**Xenopus laevis rps21, Small ribosomal subunit protein eS21**

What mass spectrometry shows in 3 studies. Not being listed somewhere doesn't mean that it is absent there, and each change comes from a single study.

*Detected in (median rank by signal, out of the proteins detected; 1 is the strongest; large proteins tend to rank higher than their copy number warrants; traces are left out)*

- oocytes  rank 420 of 5100 (1 study)
- animal cap blastomeres  rank 340 of 740 (1 study)

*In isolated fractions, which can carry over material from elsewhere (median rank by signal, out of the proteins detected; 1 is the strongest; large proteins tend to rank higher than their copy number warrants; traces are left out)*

- egg extract, sucrose gradient fraction  rank 230 of 2000 (1 study)